## Trypanosoma cruzi Tc00.1047053506779.50 (Proteasome beta 3 subunit, putative)

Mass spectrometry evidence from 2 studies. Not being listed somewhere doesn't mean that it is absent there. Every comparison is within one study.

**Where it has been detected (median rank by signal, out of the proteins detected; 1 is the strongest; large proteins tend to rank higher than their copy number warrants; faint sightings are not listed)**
- epimastigotes: rank 1000 of 7500 (1 study)
- cultured cells: rank 820 of 1900 (1 study)
- trypomastigotes: rank 1100 of 3400 (1 study)
- amastigotes: rank 1400 of 4700 (1 study)